**EEF1A2, Elongation factor 1-alpha, Chlorocebus sabaeus**

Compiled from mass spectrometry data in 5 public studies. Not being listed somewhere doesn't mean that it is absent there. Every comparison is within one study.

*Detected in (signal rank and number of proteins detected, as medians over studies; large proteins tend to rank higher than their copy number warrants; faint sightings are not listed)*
- COS-7 cells | rank 8 of 7900 (1 study)
- Vero E6 cells (Chlorocebus sabaeus with Severe acute respiratory syndrome coronavirus 2) | rank 530 of 4300 (4 studies, 360 to 2100)
- Vero E6 cells | rank 1300 of 5100 (2 studies, 550 to 2000)